**Canis lupus PSMB4 – Proteasome subunit beta**

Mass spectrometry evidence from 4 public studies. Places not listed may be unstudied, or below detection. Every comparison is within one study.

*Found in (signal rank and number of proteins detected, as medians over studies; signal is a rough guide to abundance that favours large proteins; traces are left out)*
* endothelial colony-forming cells | rank 810 of 7200 (1 study)
* mammary tumor | rank 620 of 2000 (1 study)
* MDCK cells (Canis lupus familiaris with Influenza A virus) | rank 700 of 1300 (1 study)
* SI-6 cells (Canis lupus familiaris with Influenza A virus) | rank 710 of 1300 (1 study)

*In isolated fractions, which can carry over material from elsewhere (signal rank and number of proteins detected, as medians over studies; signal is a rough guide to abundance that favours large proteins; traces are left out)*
* ileum, mucus | rank 520 of 3100 (1 study)
* jejunum, mucus | rank 560 of 3500 (1 study)
* proximal colon, mucus | rank 550 of 3200 (1 study)
* cecum, mucus | rank 560 of 2700 (1 study)
* duodenum, mucus | rank 610 of 3300 (1 study)
* distal colon, mucus | rank 780 of 3600 (1 study)